## Mus musculus Sh3glb2 (Endophilin-B2) (entries 1 to 163 of 327)

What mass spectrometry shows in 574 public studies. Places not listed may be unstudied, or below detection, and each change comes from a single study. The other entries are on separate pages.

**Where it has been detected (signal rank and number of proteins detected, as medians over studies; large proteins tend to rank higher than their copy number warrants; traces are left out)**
- Purkinje cells [#300 of 2600 (1 study)]
- ventral tegmental area [#350 of 3200 (1 study)]
- hypothalamus [#430 of 3900 (9 studies, middle half 400 to 470)]
- prefrontal cortex [#530 of 5600 (4 studies, 390 to 2600)]
- gonadal adipose tissue [#580 of 6400 (1 study)]
- striatum [#530 of 4700 (11 studies, middle half 450 to 600)]
- midbrain [#560 of 5100 (1 study)]
- cerebral cortex [#540 of 4500 (15 studies, middle half 440 to 830)]
- brain [#520 of 4200 (45 studies, middle half 420 to 730)]
- liver sinusoidal endothelial cells [#690 of 6500 (1 study)]
- corpus callosum [#610 of 5100 (2 studies, 500 to 720)]
- cortex [#430 of 2500 (5 studies, 410 to 870)]
- dentate gyrus [#540 of 3800 (2 studies, 380 to 690)]
- thalamus [#630 of 5200 (2 studies, 460 to 790)]
- hippocampus [#560 of 4000 (45 studies, middle half 440 to 710)]
- medial prefrontal cortex [#450 of 2400 (1 study)]
- hippocampal CA pyramidal cell layer [#560 of 3800 (1 study)]
- spinal cord [#540 of 3300 (6 studies, 320 to 930)]
- hippocampal graft (Homo sapiens with Mus musculus) [#840 of 7600 (1 study)]
- frontal cortex [#620 of 4200 (3 studies, 420 to 950)]
- dentate gyrus granule cell layer [#600 of 3700 (1 study)]
- visceral adipose tissue [#790 of 6300 (2 studies, 630 to 940)]
- nucleus accumbens [#410 of 1700 (4 studies, 390 to 430)]
- olfactory bulb [#740 of 5200 (2 studies, 430 to 1100)]
- motor cortex [#470 of 2100 (1 study)]
- cerebellum [#620 of 3500 (12 studies, middle half 520 to 780)]
- mammary xenograft tumor (Homo sapiens with Mus musculus) [#960 of 8100 (1 study)]
- epididymal white adipose tissue [#740 of 4800 (5 studies, 510 to 1400)]
- primary neurons [#1000 of 9200 (1 study)]
- hippocampal neurons [#980 of 7300 (2 studies, 730 to 1200)]
- subcutaneous adipose tissue [#910 of 6200 (2 studies, 870 to 950)]
- cardiac endothelial cells [#540 of 2100 (1 study)]
- brainstem [#840 of 5000 (2 studies, 660 to 1000)]
- medial forebrain bundle [#460 of 1500 (1 study)]
- caudate putamen [#470 of 1500 (1 study)]
- ventral mesencephalon [#480 of 1500 (1 study)]
- skin fibroblasts [#940 of 5400 (1 study)]
- subcutaneous white adipose tissue [#1100 of 6100 (3 studies, 620 to 1600)]
- liver endothelial cells [#920 of 4100 (1 study)]
- MII oocytes [#1000 of 5200 (3 studies, 1000 to 1300)]
- dorsal root ganglion [#1300 of 7900 (3 studies, 1200 to 1300)]
- glomeruli [#1500 of 9700 (1 study)]
- MEF cells [#1100 of 5100 (1 study)]
- spermatogonia [#1200 of 5900 (2 studies, 720 to 1600)]
- late 2-cell embryo [#1100 of 5200 (2 studies, 1000 to 1200)]
- late 1-cell embryo [#1100 of 5200 (2 studies, 1000 to 1200)]
- induced regulatory T cells [#970 of 3800 (1 study)]
- lens fiber cells [#760 of 2300 (1 study)]
- cultured hippocampal neurons [#1200 of 4400 (1 study)]
- pancreatic cancer cells [#1500 of 7100 (1 study)]
- adipose tissue [#1400 of 6500 (1 study)]
- full-grown oocytes [#1000 of 3200 (2 studies, 880 to 1200)]
- sciatic nerve [#1500 of 6400 (5 studies, 910 to 1500)]
- iKras PDAC cells [#1300 of 5100 (1 study)]
- mesangial cells [#1100 of 3500 (1 study)]
- bEnd.3 cells [#1400 of 5300 (2 studies, 1300 to 1500)]
- circle of Willis [#1200 of 4000 (1 study)]
- 4-cell embryo [#1200 of 3600 (2 studies, 1100 to 1200)]
- mixed forebrain culture [#1100 of 3300 (1 study)]
- retina [#1300 of 4500 (12 studies, middle half 1100 to 1700)]
- small cell lung cancer cells [#1500 of 5700 (1 study)]
- oocytes and preimplantation embryos [#1000 of 2600 (1 study)]
- cortico-hippocampal neurons [#1300 of 3800 (1 study)]
- hepatoma cells [#1900 of 8600 (1 study)]
- gonadal white adipocytes [#1800 of 7600 (1 study)]
- mini-oocytes [#1600 of 6000 (1 study)]
- brown adipose tissue [#1500 of 4600 (9 studies, middle half 1100 to 1900)]
- aorta [#1400 of 4000 (4 studies, 830 to 2100)]
- 8-cell embryo [#1400 of 3900 (2 studies, 1200 to 1500)]
- 1-cell embryo [#1100 of 2500 (1 study)]
- cultured microglia [#1900 of 7000 (1 study)]
- 2-cell embryo [#1100 of 2200 (1 study)]
- skin [#1700 of 5400 (2 studies, 1300 to 2000)]
- lens [#1300 of 3100 (2 studies, 980 to 1600)]
- glomerulus [#1700 of 5100 (4 studies, 860 to 2600)]
- forebrain [#1600 of 4700 (2 studies, 310 to 2900)]
- large intestine [#2000 of 7300 (1 study)]
- left atrium [#1700 of 5300 (2 studies, 1400 to 2000)]
- lung fibroblasts [#2000 of 7100 (1 study)]
- pericytes [#1700 of 5000 (1 study)]
- stomach [#2100 of 7700 (3 studies, 1600 to 2300)]
- podocytes [#1700 of 5500 (2 studies, 1200 to 2300)]
- spermatocytes [#2000 of 7000 (1 study)]
- cortical neurons [#1700 of 5200 (8 studies, middle half 1300 to 2000)]
- forebrain excitatory neurons [#1600 of 4700 (1 study)]
- immortalized bone marrow-derived macrophages [#1600 of 4400 (5 studies, 1200 to 2300)]
- morula [#1600 of 4300 (2 studies)]
- intestine [#2100 of 7800 (2 studies, 1600 to 2700)]
- heart left ventricle [#1700 of 4600 (4 studies, 1400 to 2300)]
- muscle [#1500 of 3500 (1 study)]
- reticulocytes [#1100 of 2000 (1 study)]
- cortical astrocytes [#2000 of 6500 (1 study)]
- γδT17 cells [#1900 of 6100 (1 study)]
- right atrium [#1800 of 5500 (2 studies, 1500 to 2100)]
- kidney glomerulus [#2300 of 8800 (1 study)]
- neural retina [#2000 of 6200 (2 studies, 1800 to 2200)]
- oocytes [#1200 of 2000 (7 studies, 260 to 1400)]
- thymus [#2300 of 7800 (3 studies, 1900 to 2700)]
- embryonic fibroblasts [#2100 of 6400 (21 studies, middle half 1600 to 2600)]
- Hepa 1-6 cells [#2000 of 6100 (2 studies, 1600 to 2500)]
- colon [#2300 of 7500 (5 studies, 1600 to 3600)]
- lung tumor [#1900 of 5000 (2 studies, 1700 to 2000)]
- microglia [#2100 of 6100 (6 studies, 1400 to 2700)]
- hippocampal slice culture [#1100 of 1800 (1 study)]
- Hoxb8-derived macrophages [#1900 of 5100 (2 studies, 1500 to 2300)]
- fibroblasts [#2400 of 7900 (1 study)]
- pancreatic islets [#2300 of 7200 (4 studies, 1700 to 2700)]
- left ventricle [#1900 of 4800 (5 studies, 900 to 2200)]
- 3T3-L1 adipocytes [#1300 of 2200 (1 study)]
- Th2 cells [#2300 of 7100 (1 study)]
- paw skin [#2300 of 6900 (2 studies, 2100 to 2500)]
- thoracic aorta [#2500 of 7900 (1 study)]
- B16-F10 cells [#2400 of 7400 (1 study)]
- bone marrow inflammatory monocytes [#2300 of 6700 (1 study)]
- Neuro-2a cells [#2400 of 6900 (3 studies, 2300 to 3100)]
- GT1-7 cells [#1700 of 3700 (1 study)]
- bone marrow-derived macrophages [#2200 of 6100 (9 studies, middle half 1900 to 2800)]
- spleen T cells [#1700 of 3300 (1 study)]
- astrocytes [#2400 of 6800 (2 studies, 1900 to 2800)]
- pancreatic cancer organoids [#2100 of 5100 (1 study)]
- heart [#1900 of 4200 (26 studies, middle half 1500 to 2100)]
- renal proximal tubule cells [#1300 of 2000 (1 study)]
- skeletal muscle [#1800 of 3700 (5 studies, 1500 to 2800)]
- intestinal crypts [#1800 of 3800 (2 studies, 1400 to 2200)]
- pancreatic epithelial cells [#2100 of 5400 (1 study)]
- right ventricle [#2000 of 4900 (3 studies, 1400 to 2100)]
- B cells [#2400 of 6800 (2 studies, 1600 to 3200)]
- C2C12 cells [#2300 of 6100 (2 studies, 2200 to 2400)]
- spinal cord neural stem cells [#2200 of 5400 (1 study)]
- lung neutrophils [#1800 of 3800 (1 study)]
- MutuDC cells [#2400 of 6400 (1 study)]
- lung [#2400 of 6300 (14 studies, middle half 1900 to 3200)]
- B16 cells [#2300 of 5600 (1 study)]
- BV-2 cells [#2400 of 6200 (3 studies, 2000 to 3500)]
- naive CD4+ T cells [#2000 of 4200 (2 studies, 1500 to 2400)]
- sperm [#2100 of 4600 (2 studies, 2000 to 2100)]
- activated splenocytes [#2200 of 5000 (1 study)]
- AML12 cells [#2000 of 4100 (3 studies, 1900 to 2200)]
- CD4+ T cells [#2600 of 7100 (7 studies, 1900 to 3700)]
- cardiac outflow tract [#2500 of 6200 (1 study)]
- cecum [#2000 of 4200 (1 study)]
- BMA3.1A7 cells [#2300 of 5500 (1 study)]
- lymph node T cells [#2600 of 7000 (1 study)]
- bone marrow [#2700 of 7600 (2 studies, 2600 to 2900)]
- colon epithelial cells [#2600 of 6800 (3 studies, 2500 to 2700)]
- ML-1 cells [#2600 of 7000 (1 study)]
- CGR8 cells [#2500 of 6000 (1 study)]
- glomerular endothelial cells [#2000 of 4000 (1 study)]
- mast cells [#2600 of 6600 (1 study)]
- T cells [#2500 of 6100 (3 studies, 2000 to 2800)]
- cerebral microvessels [#1500 of 2300 (1 study)]
- pluripotent stem cells [#2700 of 7000 (1 study)]
- testis [#2900 of 7800 (4 studies, 710 to 3000)]
- hematopoietic progenitor cells [#2700 of 6600 (1 study)]
- marginal zone B cells [#2300 of 4900 (1 study)]
- splenic marginal zone B cells [#2300 of 4900 (1 study)]
- cortical neurons (Mus musculus with West Nile virus) [#2300 of 4800 (1 study)]
- calvarial osteoblasts [#2300 of 4800 (1 study)]
- macrophages [#2500 of 5500 (2 studies, 2300 to 2700)]
- spleen [#3000 of 7800 (8 studies, middle half 2300 to 3400)]
- diaphragm [#2600 of 6100 (1 study)]
- neocortex [#2400 of 5100 (1 study)]
- LLC cells [#2500 of 5500 (1 study)]